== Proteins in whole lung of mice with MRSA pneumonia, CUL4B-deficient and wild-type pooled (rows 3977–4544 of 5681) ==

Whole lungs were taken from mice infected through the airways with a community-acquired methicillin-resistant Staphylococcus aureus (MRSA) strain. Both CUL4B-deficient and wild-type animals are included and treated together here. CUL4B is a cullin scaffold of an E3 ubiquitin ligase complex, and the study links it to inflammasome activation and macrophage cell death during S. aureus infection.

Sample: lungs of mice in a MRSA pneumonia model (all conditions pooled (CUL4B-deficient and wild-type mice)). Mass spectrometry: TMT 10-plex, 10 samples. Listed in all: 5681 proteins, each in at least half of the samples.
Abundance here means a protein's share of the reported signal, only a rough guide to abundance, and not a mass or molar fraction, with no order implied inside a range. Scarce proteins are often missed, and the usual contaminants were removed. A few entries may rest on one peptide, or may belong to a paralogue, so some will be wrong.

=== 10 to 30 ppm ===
symbol	protein
1600014C10Rik	RIKEN cDNA 1600014C10 gene
2900026A02Rik	RIKEN cDNA 2900026A02 gene
3110082I17Rik	RIKEN cDNA 3110082I17 gene
Abcd1	ATP-binding cassette sub-family D member 1
Ablim3	Actin-binding LIM protein 3
Acot11	Acyl-coenzyme A thioesterase 11
Actbl2	Beta-actin-like protein 2
Actr1b	Beta-centractin
Ag2	Uncharacterized protein C11orf96 homolog
Agk	Acylglycerol kinase, mitochondrial
Akr1c19	Aldo-keto reductase family 1, member C19
Aldh8a1	2-aminomuconic semialdehyde dehydrogenase
Alkbh3	Alpha-ketoglutarate-dependent dioxygenase alkB homolog 3
Alox5ap	Arachidonate 5-lipoxygenase-activating protein
Amy2a5	Pancreatic alpha-amylase 2a5
Anapc2	Anaphase-promoting complex subunit 2
Anapc5	Anaphase-promoting complex subunit 5
Ang	Angiogenin
Angel2	Protein angel homolog 2
Ankrd28	Serine/threonine-protein phosphatase 6 regulatory ankyrin repeat subunit A
Ano10	Anoctamin-10
Ap1s3	AP-1 complex subunit sigma-3
Aplp2	Amyloid beta precursor-like protein 2
Aqp1	Aquaporin-1
Arhgap26	Rho GTPase-activating protein 26
Arhgap27	Rho GTPase-activating protein 27
Arhgap6	Rho GTPase-activating protein 6
Arhgap9	Rho GTPase-activating protein 9
Arl2	ADP-ribosylation factor-like protein 2
Arl2bp	ADP-ribosylation factor-like protein 2-binding protein
Arl6	ADP-ribosylation factor-like protein 6
Armc1	Armadillo repeat-containing protein 1
Ash2l	Set1/Ash2 histone methyltransferase complex subunit ASH2
Aspa	Aspartoacylase
Atp11a	Phospholipid-transporting ATPase IH
Atp1a2	Sodium/potassium-transporting ATPase subunit alpha
Atxn3	Ataxin-3
Bak1	Bak1 protein
Bcap29	B-cell receptor-associated protein 29
Bcas2	Pre-mRNA-splicing factor SPF27
Bcl10	B-cell lymphoma/leukemia 10
Bcr	Breakpoint cluster region protein
Becn1	Beclin-1
Bet1	BET1 homolog
Bid	BH3-interacting domain death agonist
Bltp2	Bridge-like lipid transfer protein family member 2
Bmi1	Polycomb complex protein BMI-1
Bpnt2	Golgi-resident adenosine 3',5'-bisphosphate 3'-phosphatase
Braf	Serine/threonine-protein kinase B-raf
Brd2	Bromodomain-containing protein 2
C1qc	Complement C1q subcomponent subunit C
Cab39l	Calcium-binding protein 39-like
Camk1d	Calcium/calmodulin-dependent protein kinase type 1D
Camkk2	Calcium/calmodulin-dependent protein kinase kinase 2
Camsap2	Calmodulin-regulated spectrin-associated protein 2
Carnmt1	Carnosine N-methyltransferase
Ccdc141	Coiled-coil domain-containing protein 141
Ccdc146	Coiled-coil domain-containing protein 146
Ccdc90b	Coiled-coil domain-containing protein 90B, mitochondrial
Cd2bp2	CD2 antigen cytoplasmic tail-binding protein 2
Cdc37l1	Hsp90 co-chaperone Cdc37-like 1
Ceacam1	Cell adhesion molecule CEACAM1
Cers6	Ceramide synthase 6
Cggbp1	CGG triplet repeat-binding protein 1
Chmp7	Charged multivesicular body protein 7
Cib1	Calcium and integrin-binding protein 1
Cisd3	CDGSH iron-sulfur domain-containing protein 3, mitochondrial
Clasp1	CLIP-associating protein 1
Clec10a	C-type lectin domain family 10 member A
Clec12a	C-type lectin domain family 12 member A
Clpb	Mitochondrial disaggregase
Clptm1	Putative lipid scramblase CLPTM1
Cnot4	CCR4-NOT transcription complex subunit 4
Col18a1	Collagen alpha-1(XVIII) chain
Col2a1	Collagen alpha-1(II) chain
Commd4	COMM domain-containing protein 4
Cops7b	COP9 signalosome complex subunit 7b
Coq3	Ubiquinone biosynthesis O-methyltransferase, mitochondrial
Coq7	5-demethoxyubiquinone hydroxylase, mitochondrial
Coro2b	Coronin-2B
Cpd	Carboxypeptidase D
Cplx3	Complexin-3
Cps1	Carbamoyl-phosphate synthase [ammonia], mitochondrial
Cpt1b	Carnitine O-palmitoyltransferase 1, muscle isoform
Crocc	Rootletin
Ctcf	Transcriptional repressor CTCF
Ctu1	Cytoplasmic tRNA 2-thiolation protein 1
Cux1	Homeobox protein cut-like 1
Cxcl10	C-X-C motif chemokine 10
Cyp2a5	Cytochrome P450
Dapk3	Death-associated protein kinase 3
Dclk1	Serine/threonine-protein kinase DCLK1
Dcun1d5	DCN1-like protein
Ddrgk1	DDRGK domain-containing protein 1
Ddx18	ATP-dependent RNA helicase DDX18
Ddx50	ATP-dependent RNA helicase DDX50
Ddx56	Probable ATP-dependent RNA helicase DDX56
Dennd4a	DENN/MADD domain-containing 4A
Dennd6a	Protein DENND6A
Dgat1	Diacylglycerol O-acyltransferase 1
Dhx16	RNA helicase
Dkc1	H/ACA ribonucleoprotein complex subunit DKC1
Dlg2	Disks large homolog 2
Dmtn	Dematin
Dnajc2	DnaJ homolog subfamily C member 2
Dnm1	Dynamin-1
Dnm3	Dynamin GTPase
Dock11	Dedicator of cytokinesis protein 11
Dok1	Docking protein 1
Dpysl4	Dihydropyrimidinase-related protein 4
Dusp23	Dual specificity protein phosphatase 23
Dut	Deoxyuridine 5'-triphosphate nucleotidohydrolase
Ear6	Ear6 protein
Ebpl	Emopamil-binding protein-like
Edem3	alpha-1,2-Mannosidase
Eef1e1	Eukaryotic translation elongation factor 1 epsilon-1
Eif1ad	Probable RNA-binding protein EIF1AD
Eif1ax	Eukaryotic translation initiation factor 1A, X-chromosomal
Eif2ak2	Interferon-induced, double-stranded RNA-activated protein kinase
Eif4e3	Eukaryotic translation initiation factor 4E type 3
Elp3	Elongator complex protein 3
Emc10	ER membrane protein complex subunit 10
Ep400	E1A-binding protein p400
Epdr1	Mammalian ependymin-related protein 1
Epm2aip1	EPM2A-interacting protein 1
Erlin1	Erlin-1
Exoc2	Exocyst complex component 2
Exosc4	Exosome complex component RRP41
Exosc5	Exosome complex component RRP46
Exosc9	Exosome complex component RRP45
F11r	Junctional adhesion molecule A
Fads3	Fatty acid desaturase 3
Fam172a	Cotranscriptional regulator FAM172A
Fam207a	Family with sequence similarity 207, member A
Fam20b	Glycosaminoglycan xylosylkinase
Fam221a	Protein FAM221A
Far1	Fatty acyl-CoA reductase 1
Fbxo30	F-box only protein 30
Fbxo4	F-box only protein 4
Fbxo7	F-box only protein 7
Fen1	Flap endonuclease 1
Fes	Tyrosine-protein kinase
Fgfr1op2	FGFR1 oncogene partner 2 homolog
Fn3k	Protein-ribulosamine 3-kinase
Fnbp4	Formin-binding protein 4
Fntb	Protein farnesyltransferase subunit beta
Fpr2	Formyl peptide receptor 2
Fuca2	Plasma alpha-L-fucosidase
Gab2	GRB2-associated-binding protein 2
Gabpb1	GA-binding protein subunit beta-1
Gamt	Guanidinoacetate N-methyltransferase
Gap43	Neuromodulin
Gatad2b	Transcriptional repressor p66-beta
Gatm	Glycine amidinotransferase, mitochondrial
Gbf1	Golgi-specific brefeldin A-resistance guanine nucleotide exchange factor 1
Gch1	GTP cyclohydrolase 1
Gcsh	Glycine cleavage system H protein, mitochondrial
Get4	Golgi to ER traffic protein 4 homolog
Gimap9	GTPase IMAP family member 9
Gm14744	Predicted gene 14744
Gm19935	Predicted gene, 19935
Gm29609	Predicted gene 29609
Gm45785	Predicted gene 45785
Gnb4	Guanine nucleotide-binding protein subunit beta-4
Gnl3	Guanine nucleotide-binding protein-like 3
Gopc	Golgi-associated PDZ and coiled-coil motif-containing protein
Gorasp1	Golgi reassembly-stacking protein 1
Gosr1	Golgi SNAP receptor complex member 1
Gpc1	Glypican-1
Gpkow	G-patch domain and KOW motifs-containing protein
Grap	GRB2-related adapter protein
Grsf1	G-rich sequence factor 1
Gstm3	Glutathione S-transferase Mu 3
Gtf3c1	General transcription factor 3C polypeptide 1
Gtf3c5	General transcription factor 3C polypeptide 5
Gtpbp4	GTP-binding protein 4
Gucy1a2	Guanylate cyclase
H2-DMa	Class II histocompatibility antigen, M alpha chain
Hat1	Histone acetyltransferase type B catalytic subunit
Hbs1l	HBS1-like protein
Hcar2	Hydroxycarboxylic acid receptor 2
Hccs	Holocytochrome c-type synthase
Hdac10	Polyamine deacetylase HDAC10
Hdhd3	Haloacid dehalogenase-like hydrolase domain-containing protein 3
Hgsnat	Heparan-alpha-glucosaminide N-acetyltransferase
Hspa14	Heat shock 70 kDa protein 14
Hspa1l	Heat shock 70 kDa protein 1-like
Hspb2	Heat shock protein beta-2
Hspb6	Heat shock protein beta-6
Ifih1	Interferon-induced helicase C domain-containing protein 1
Ifit1bl2	Interferon-induced protein with tetratricopeptide repeats 1B-like 2
Ift52	Intraflagellar transport protein 52 homolog
Igfbp3	Insulin-like growth factor-binding protein 3
Ighv1-71	Immunoglobulin heavy variable 1-71
Ighv1-74	Immunoglobulin heavy variable V1-74
Ighv3-6	Ig heavy chain V region 3-6
Ighv7-1	Immunoglobulin heavy variable 7-1
Igkv13-84	Immunoglobulin kappa chain variable 13-84
Igkv14-126	Immunoglobulin kappa variable 14-126
Igkv17-121	Immunoglobulin kappa variable 17-121
Igkv4-57	Immunoglobulin kappa variable 4-57
Igkv4-91	Immunoglobulin kappa chain variable 4-91
Igkv5-48	Immunoglobulin kappa variable 5-48
Igkv9-120	Immunoglobulin kappa chain variable 9-120
Igkv9-124	Immunoglobulin kappa chain variable 9-124
Iglv2	Immunoglobulin lambda variable 2
Ikzf1	DNA-binding protein Ikaros
Il1r2	Interleukin-1 receptor type 2
Il27ra	Interleukin-27 receptor subunit alpha
Il6st	Interleukin-6 receptor subunit beta
IntS13	Integrator complex subunit 13
Ints7	Integrator complex subunit 7
Ints9	Integrator complex subunit 9
Ip6k1	Kinase
Iqsec1	IQ motif and SEC7 domain-containing protein 1
Isca1	Iron-sulfur cluster assembly 1 homolog, mitochondrial
Itfg1	T-cell immunomodulatory protein
Itga2	Integrin alpha-2
Itgb6	Integrin beta-6
Itpr3	Inositol 1,4,5-trisphosphate-gated calcium channel ITPR3
Jchain	Immunoglobulin J chain
Jmjd6	Bifunctional arginine demethylase and lysyl-hydroxylase JMJD6
Jpt1	Jupiter microtubule associated homolog 1
Kifap3	Kinesin-associated protein 3
Klc3	Kinesin light chain
Kpna3	Importin subunit alpha-4
Lama3	Laminin subunit alpha-3
Lamc2	Laminin subunit gamma-2
Lcorl	Ligand-dependent nuclear receptor corepressor-like protein
Lgals9	Galectin
Llgl1	Lethal(2) giant larvae protein homolog 1
Lmf1	Lipase maturation factor 1
Lmf2	Lipase maturation factor 2
Lnpk	Endoplasmic reticulum junction formation protein lunapark
Lpgat1	Acyl-CoA:lysophosphatidylglycerol acyltransferase 1
Lrrc40	Leucine-rich repeat-containing protein 40
Lsm14a	Protein LSM14 homolog A
Ltbp2	Latent-transforming growth factor beta-binding protein 2
Lyrm4	LYR motif-containing protein 4
Maip1	m-AAA protease-interacting protein 1, mitochondrial
Man1a1	Mannosyl-oligosaccharide 1,2-alpha-mannosidase IA
Map1lc3a	Microtubule-associated protein 1 light chain 3 alpha
Map3k3	Mitogen-activated protein kinase kinase kinase 3
Max	Protein max
Mdc1	Mediator of DNA damage checkpoint protein 1
Me3	NADP-dependent malic enzyme, mitochondrial
Meak7	MTOR-associated protein MEAK7
Mertk	Tyrosine-protein kinase Mer
Mettl9	Protein-L-histidine N-pros-methyltransferase
Mier1	Mesoderm induction early response protein 1
Mindy2	Ubiquitin carboxyl-terminal hydrolase MINDY-2
Mindy3	Ubiquitin carboxyl-terminal hydrolase MINDY
Mkrn2	E3 ubiquitin-protein ligase makorin-2
Mlst8	Target of rapamycin complex subunit LST8
Mmp10	Stromelysin-2
Mre11	Double-strand break repair protein MRE11
Mrpl1	Large ribosomal subunit protein uL1m
Mrpl39	Large ribosomal subunit protein mL39
Mrpl50	Large ribosomal subunit protein mL50
Mrps12	28S ribosomal protein S12, mitochondrial
Mrps16	Small ribosomal subunit protein bS16m
Mrps18b	Small ribosomal subunit protein mS40
Mrps28	Small ribosomal subunit protein bS1m
Mrps33	Small ribosomal subunit protein mS33
Mrps35	Small ribosomal subunit protein mS35
Mrps5	28S ribosomal protein S5, mitochondrial
Msh6	DNA mismatch repair protein Msh6
Msmo1	Methylsterol monooxygenase 1
Mst1	Hepatocyte growth factor-like protein
Mtmr3	Phosphatidylinositol-3,5-bisphosphate 3-phosphatase MTMR3
Mup20	Major urinary protein 20
Mup3	Major urinary protein 3
Mustn1	Musculoskeletal embryonic nuclear protein 1
Mxra7	Matrix-remodeling-associated protein 7
Myzap	Myocardial zonula adherens protein
Naa12	N-terminal amino-acid N(alpha)-acetyltransferase NatA
Naa30	N-alpha-acetyltransferase 30
Naa35	N-alpha-acetyltransferase 35, NatC auxiliary subunit
Nav3	Neuron navigator 3
Nbas	Neuroblastoma-amplified sequence
Ncoa5	Nuclear receptor coactivator 5
Ndrg3	Protein NDRG3
Ndufaf2	NADH dehydrogenase [ubiquinone] 1 alpha subcomplex assembly factor 2
Ndufaf7	Protein arginine methyltransferase NDUFAF7, mitochondrial
Ndufb1	NADH dehydrogenase [ubiquinone] 1 beta subcomplex subunit 1
Ndufb4	NADH dehydrogenase [ubiquinone] 1 beta subcomplex subunit 4
Nedd1	Protein NEDD1
Nfib	Nuclear factor 1
Nfya	Nuclear transcription factor Y subunit
Nhlrc3	NHL repeat-containing protein 3
Nhp2	H/ACA ribonucleoprotein complex subunit 2
Nipbl	Nipped-B-like protein
Nlrx1	NLR family member X1
Nmnat3	Nicotinamide/nicotinic acid mononucleotide adenylyltransferase 3
Nol3	Nucleolar protein 3
Nolc1	Nucleolar and coiled-body phosphoprotein 1
Nop16	Nucleolar protein 16
Npm3	Nucleoplasmin-3
Npnt	Nephronectin
Nt5dc2	5'-nucleotidase domain-containing 2
Nubpl	Iron-sulfur cluster transfer protein NUBPL
Nudt14	Uridine diphosphate glucose pyrophosphatase NUDT14
Nudt19	Acyl-coenzyme A diphosphatase NUDT19
Nup210	Nuclear pore membrane glycoprotein 210
Nup43	Nucleoporin Nup43
Oas3	2'-5'-oligoadenylate synthase 3
Olfm4	Olfactomedin-4
Optn	Optineurin
Orc6	Origin recognition complex subunit 6
Osbpl3	Oxysterol-binding protein
Osbpl8	Oxysterol-binding protein-related protein 8
Otud6b	Deubiquitinase OTUD6B
P01631	Ig kappa chain V-II region 26-10
P01660	Ig kappa chain V-III region PC 3741/TEPC 111
P01665	Ig kappa chain V-III region PC 7043
P01679	Ig kappa chain V-VI region J539
P2rx4	P2X purinoceptor
P3h1	Prolyl 3-hydroxylase 1
Pak4	Serine/threonine-protein kinase PAK 4
Pals1	Protein PALS1
Parg	Poly(ADP-ribose) glycohydrolase
Parp10	Protein mono-ADP-ribosyltransferase PARP10
Parp12	Protein mono-ADP-ribosyltransferase PARP12
Pbrm1	Protein polybromo-1
Pcid2	PCI domain-containing protein 2
Pctp	Phosphatidylcholine transfer protein
Pdia5	Protein disulfide-isomerase A5
Pdlim4	PDZ and LIM domain protein 4
Peak1	Inactive tyrosine-protein kinase PEAK1
Pes1	Pescadillo homolog
Pex3	Peroxisomal assembly protein PEX3
Pex5	Peroxisomal targeting signal 1 receptor
Pf4	Platelet factor 4
Phf10	PHD finger protein 10
Phka2	Phosphorylase b kinase regulatory subunit alpha, liver isoform
Pigs	GPI-anchor transamidase component PIGS
Pik3c2a	Phosphatidylinositol 4-phosphate 3-kinase C2 domain-containing subunit alpha
Pik3ca	Phosphatidylinositol 4,5-bisphosphate 3-kinase catalytic subunit alpha isoform
Pip4k2b	Phosphatidylinositol 5-phosphate 4-kinase type-2 beta
Pitpnc1	Cytoplasmic phosphatidylinositol transfer protein 1
Plet1	Placenta-expressed transcript 1 protein
Pllp	Plasmolipin
Pm20d1	N-fatty-acyl-amino acid synthase/hydrolase PM20D1
Pnpla2	Patatin-like phospholipase domain-containing protein 2
Pold2	DNA polymerase delta subunit 2
Polr2g	DNA-directed RNA polymerase II subunit RPB7
Polr2h	DNA-directed RNA polymerases I, II, and III subunit RPABC3
Polr2l	DNA-directed RNA polymerases I, II, and III subunit RPABC5
Polrmt	DNA-directed RNA polymerase, mitochondrial
Pop1	Processing of precursor 1, ribonuclease P/MRP family, (S. cerevisiae)
Ppcdc	Phosphopantothenoylcysteine decarboxylase
Ppcs	Phosphopantothenate--cysteine ligase
Ppfibp2	Liprin-beta-2
Ppm1h	Protein phosphatase 1H
Ppp1r9b	Neurabin-2
Ppp2r5e	Serine/threonine-protein phosphatase 2A 56 kDa regulatory subunit epsilon isoform
Praf2	PRA1 family protein 2
Prkd2	Serine/threonine-protein kinase D2
Prpf38a	Pre-mRNA-splicing factor 38A
Psmg3	Proteasome assembly chaperone 3
Ptdss1	Phosphatidylserine synthase 1
Ptk2b	Non-specific protein-tyrosine kinase
Ptpn9	Tyrosine-protein phosphatase non-receptor type 9
Ptprg	Receptor-type tyrosine-protein phosphatase gamma
Pwp1	Periodic tryptophan protein 1 homolog
Q5EBG8	Uncharacterized protein C1orf50 homolog
Q8K039	Uncharacterized protein KIAA1143 homolog
Qrsl1	Glutamyl-tRNA(Gln) amidotransferase subunit A, mitochondrial
Qtrt1	Queuine tRNA-ribosyltransferase catalytic subunit 1
Rab11fip5	Rab11 family-interacting protein 5
Rab24	Ras-related protein Rab-24
Rab27b	Ras-related protein Rab-27B
Rab33b	Ras-related protein Rab-33B
Rab3gap2	Rab3 GTPase-activating protein non-catalytic subunit
Rab3ip	Rab-3A-interacting protein
Rab43	Ras-related protein Rab-43
Rad50	DNA repair protein RAD50
Ranbp9	Ran-binding protein 9
Rap2a	Ras-related protein Rap-2a
Rars2	Probable arginine--tRNA ligase, mitochondrial
Rbfox2	RNA binding protein fox-1 homolog 2
Rbm15	RNA-binding protein 15
Rbm26	RNA-binding protein 26
Rbm42	RNA-binding protein 42
Rbm7	RNA-binding protein 7
Rbx1	E3 ubiquitin-protein ligase RBX1
Rchy1	RING finger and CHY zinc finger domain-containing protein 1
Rdh14	Retinol dehydrogenase 14
Reep6	Receptor expression-enhancing protein 6
Rell1	RELT-like protein 1
Rem1	GTP-binding protein REM 1
Rgn	Regucalcin
Rgs18	Regulator of G-protein signaling 18
Rgs19	Regulator of G-protein-signaling 19
Ripk3	Receptor-interacting serine/threonine-protein kinase 3
Ripor1	Rho family-interacting cell polarization regulator 1
Ripor2	Rho family-interacting cell polarization regulator 2
Rit1	GTP-binding protein Rit1
Rmnd5a	E3 ubiquitin-protein ligase RMND5A
Rnaseh2c	Ribonuclease H2 subunit C
Rnf113a2	Ring finger protein 113A2
Rnf185	E3 ubiquitin-protein ligase RNF185
Rnf2	E3 ubiquitin-protein ligase RING2
Rps6ka5	Ribosomal protein S6 kinase alpha-5
Rsph1	Radial spoke head 1 homolog
Samd4b	Protein Smaug homolog 2
Scamp2	Secretory carrier-associated membrane protein 2
Sco1	Protein SCO1 homolog, mitochondrial
Sdf4	45 kDa calcium-binding protein
Sdhd	Succinate dehydrogenase [ubiquinone] cytochrome b small subunit, mitochondrial
Sec11c	Signal peptidase complex catalytic subunit SEC11
Sec24a	Protein transport protein Sec24A
Sel1l	Protein sel-1 homolog 1
Selenop	Selenoprotein P
Selenow	Selenoprotein W
Selp	P-selectin
Sepsecs	O-phosphoseryl-tRNA(Sec) selenium transferase
Serpinb3a	Serine (or cysteine) peptidase inhibitor, clade B (ovalbumin), member 3A
Sfswap	Splicing factor, suppressor of white-apricot homolog
Sgsh	Heparan N-sulfatase
Sh2b1	SH2B adapter protein 1
Sh2d4a	SH2 domain-containing protein 4A
Shoc2	Leucine-rich repeat protein SHOC-2
Shpk	Sedoheptulokinase
Sik3	Serine/threonine-protein kinase SIK3
Slc12a9	Solute carrier family 12 member 9
Slc16a3	Monocarboxylate transporter 4
Slc25a15	Mitochondrial ornithine transporter 1
Slc30a7	Zinc transporter 7
Slc35a4	Probable UDP-sugar transporter protein SLC35A4
Slc44a1	Choline transporter-like protein
Slc6a14	Sodium- and chloride-dependent neutral and basic amino acid transporter B(0+)
Smad4	Mothers against decapentaplegic homolog 4
Smpd2	Sphingomyelin phosphodiesterase 2
Smyd5	Protein-lysine N-trimethyltransferase SMYD5
Snrpc	U1 small nuclear ribonucleoprotein C
Snrpd1	Small nuclear ribonucleoprotein Sm D1
Snta1	Alpha-1-syntrophin
Snx30	Sorting nexin-30
Soat1	Sterol O-acyltransferase 1
Sp110	Sp110 nuclear body protein
Spata18	Mitochondria-eating protein
Spin1	Spindlin-1
Spock2	Testican-2
Sqstm1	Sequestosome-1
Srp9	Signal recognition particle 9 kDa protein
Srprb	Signal recognition particle receptor subunit beta
Srsf11	Serine and arginine-rich-splicing factor 11
Ssh3	Protein phosphatase Slingshot homolog 3
St3gal1	CMP-N-acetylneuraminate-beta-galactosamide-alpha-2,3-sialyltransferase 1
Stag1	Cohesin subunit SA-1
Stard3	StAR-related lipid transfer protein 3
Strada	STE20-related kinase adapter protein alpha
Sts	Steryl-sulfatase
Stx11	Syntaxin-11
Stx1a	Syntaxin-1A
Stxbp1	Syntaxin-binding protein 1
Stxbp6	Syntaxin-binding protein 6
Sugp1	SURP and G-patch domain-containing protein 1
Sult1a1	Sulfotransferase
Sumf2	Inactive C-alpha-formylglycine-generating enzyme 2
Supt16	FACT complex subunit
Surf2	Surfeit locus protein 2
Syf2	Pre-mRNA-splicing factor SYF2
Syngr2	Synaptogyrin-2
Tanc1	Protein TANC1
Tango2	Transport and Golgi organization 2 homolog
Taok1	Serine/threonine-protein kinase TAO1
Tapt1	Transmembrane anterior posterior transformation protein 1
Tbc1d10a	TBC1 domain family member 10A
Tbc1d7	TBC1 domain family member 7
Tbc1d8b	TBC1 domain family member 8B
Tbrg4	FAST kinase domain-containing protein 4
Tcaf2	TRPM8 channel-associated factor 2
Tdrd3	Tudor domain-containing protein 3
Tdrp	Testis development-related protein
Tex264	Testis-expressed protein 264 homolog
Tha1	L-threonine aldolase
Thbs3	Thrombospondin-3
Themis2	Protein THEMIS2
Thoc3	THO complex subunit 3
Thoc5	THO complex subunit 5 homolog
Thoc7	THO complex subunit 7 homolog
Tigar	Fructose-2,6-bisphosphatase TIGAR
Timm23	Mitochondrial import inner membrane translocase subunit Tim23
Tjp3	Tight junction protein 3
Tlr2	Toll-like receptor 2
Tmcc3	Transmembrane and coiled-coil domain protein 3
Tmed5	Transmembrane emp24 domain-containing protein 5
Tmem106b	Transmembrane protein 106B
Tmem135	Transmembrane protein 135
Tmem63a	Mechanosensitive cation channel TMEM63A
Tmem63b	CSC1-like protein 2
Tnfaip3	Tumor necrosis factor alpha-induced protein 3
Tnfaip8	Tumor necrosis factor alpha-induced protein 8
Tnip1	TNFAIP3-interacting protein 1
Tnnc1	Troponin C, slow skeletal and cardiac muscles
Tnpo3	Transportin-3
Top1	DNA topoisomerase 1
Tor4a	Torsin-4A
Traf2	TNF receptor-associated factor 2
Traf5	TNF receptor-associated factor 5
Trim33	E3 ubiquitin-protein ligase TRIM33
Trmt1	tRNA (guanine(26)-N(2))-dimethyltransferase
Trmt61a	tRNA (adenine(58)-N(1))-methyltransferase catalytic subunit TRMT61A
Tspan14	Tetraspanin-14
Tspan9	Tetraspanin-9
Tsr2	Pre-rRNA-processing protein TSR2 homolog
Ttc39a	Tetratricopeptide repeat protein 39A
Tulp3	Tubby-related protein 3
Tut7	Terminal uridylyltransferase 7
Txnip	Thioredoxin-interacting protein
Ubac1	Ubiquitin-associated domain-containing protein 1
Ubap2	Ubiquitin-associated protein 2
Ube2d1	Ubiquitin-conjugating enzyme E2 D1
Ube2f	NEDD8-conjugating enzyme UBE2F
Ube2g1	Ubiquitin-conjugating enzyme E2 G1
Ube2j1	Ubiquitin-conjugating enzyme E2 J1
Ubl7	Ubiquitin-like protein 7
Ubxn6	UBX domain-containing protein 6
Ufsp2	Ufm1-specific protease 2
Unc119b	Protein unc-119 homolog B
Unc93b1	Protein unc-93 homolog B1
Unk	RING finger protein unkempt homolog
Upk1b	Uroplakin-1b
Uqcc2	Mitochondrial nucleoid factor 1
Uqcr11	Cytochrome b-c1 complex subunit 10
Urah	5-hydroxyisourate hydrolase
Usp16	Ubiquitin carboxyl-terminal hydrolase 16
Vav3	Guanine nucleotide exchange factor VAV3
Vkorc1	Vitamin K epoxide reductase complex subunit 1
Vmn2r102	Vomeronasal 2, receptor 102
Vnn1	Pantetheinase
Vnn3	Vascular non-inflammatory molecule 3
Vps16	Vacuolar protein sorting-associated protein 16 homolog
Vps18	Vacuolar protein sorting-associated protein 18 homolog
Vps33a	Vacuolar protein sorting-associated protein 33A
Vps51	Vacuolar protein sorting-associated protein 51 homolog
Wdr45	WD repeat domain phosphoinositide-interacting protein 4
Wdr77	Methylosome protein WDR77
Wfdc21	Protein Wfdc21
Wipf1	WAS/WASL-interacting protein family member 1
Wipi1	WD repeat domain phosphoinositide-interacting protein 1
Wipi2	WD repeat domain phosphoinositide-interacting protein 2
Xpnpep2	Xaa-Pro aminopeptidase 2
Xrcc1	DNA repair protein XRCC1
Xylb	Xylulose kinase
Yod1	Ubiquitin thioesterase OTU1
Ythdf2	YTH domain-containing family protein 2
Zbp1	Z-DNA-binding protein 1
Zc3h18	Zinc finger CCCH domain-containing protein 18
Zdhhc3	Palmitoyltransferase
Zfand5	AN1-type zinc finger protein 5
Zfp148	Zinc finger protein 148
Zmynd8	Zinc finger, MYND-type-containing 8
Znf330	Zinc finger protein 330
Znf598	E3 ubiquitin-protein ligase ZNF598

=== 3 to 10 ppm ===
gene	name
Ap1g2	AP-1 complex subunit gamma-like 2
Cda	Cytidine deaminase
Dmxl1	DmX-like protein 1
Igkv8-27	Immunoglobulin kappa chain variable 8-27
Lrrc1	Leucine-rich repeat-containing protein 1
Pter	Parathion hydrolase-related protein
Tars2	Threonine--tRNA ligase, mitochondrial
Thbs4	Thrombospondin-4
Treml1	Trem-like transcript 1 protein
Yars2	Tyrosine--tRNA ligase
Znf22	Zinc finger protein 22